CL 74:1

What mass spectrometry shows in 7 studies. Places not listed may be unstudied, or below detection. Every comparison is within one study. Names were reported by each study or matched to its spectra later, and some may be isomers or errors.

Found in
- blood plasma (Homo sapiens) — 1 study
- GSC 8-11 cells (Homo sapiens) — 1 study
- skeletal muscle (Homo sapiens) — 1 study
- A375 cells (Homo sapiens) — 1 study
- skeletal muscle (Mus musculus) — 1 study
- sciatic nerve (Mus musculus) — 1 study
- kidney (Mus musculus) — 1 study

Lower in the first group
- vemurafenib-resistant vs parental [human A375 melanoma cells]: 3.7x (n=4)